## TIP20 Protein transport protein TIP20, Saccharomyces cerevisiae

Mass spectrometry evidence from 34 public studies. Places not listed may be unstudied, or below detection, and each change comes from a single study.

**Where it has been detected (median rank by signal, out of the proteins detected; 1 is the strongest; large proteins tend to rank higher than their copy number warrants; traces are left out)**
  cultured cells — rank 2100 of 3800 (30 studies, middle half 1900 to 2400)

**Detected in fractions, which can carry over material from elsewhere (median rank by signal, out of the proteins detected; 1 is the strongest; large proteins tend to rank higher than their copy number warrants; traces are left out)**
  cultured cells, ER membranes, Rtn1 immunoisolation — rank 91 of 1600 (1 study)
  cultured cells, ER membranes, Elo3 immunoisolation — rank 160 of 2100 (1 study)
  cultured cells, carbonate-washed membranes — rank 630 of 2900 (1 study)
  cultured cells, crude membranes — rank 860 of 3500 (1 study)
  cultured cells, vacuolar membrane — rank 750 of 2600 (1 study)
  cultured cells, chromatin — rank 1000 of 4600 (1 study)

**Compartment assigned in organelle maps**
  endoplasmic reticulum — yeast cells

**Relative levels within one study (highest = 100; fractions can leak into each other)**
  fractions of cultured cells: ER membranes, Rtn1 immunoisolation 100, carbonate-washed membranes 11, crude membranes 8, whole 4

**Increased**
  2 ug/ml tunicamycin (3 h) vs untreated, in whole-cell homogenate of Saccharomyces cerevisiae (strain SSY122) cells grown in SCD medium: 1.6-fold (n=3)

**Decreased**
  nitrogen limitation (C/N 30) vs carbon limitation, in Saccharomyces cerevisiae chemostat cultures at dilution rate 0.2 per hour: 1.3-fold (n=2)
  desiccated and rehydrated soluble fraction vs total lysate, in clarified lysate of Saccharomyces cerevisiae BY4742 cells from log-phase culture: 2.5-fold (n=3)

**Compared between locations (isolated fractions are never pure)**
  Elo3-isolated ER membranes vs whole cell lysate, in Saccharomyces cerevisiae cells expressing Elo3 bait grown in SCD complete medium: 15-fold higher (n=3)
  Rtn1-isolated ER membranes vs whole cell lysate, in Saccharomyces cerevisiae cells expressing Rtn1 bait grown in SCD complete medium: 16-fold higher (n=3)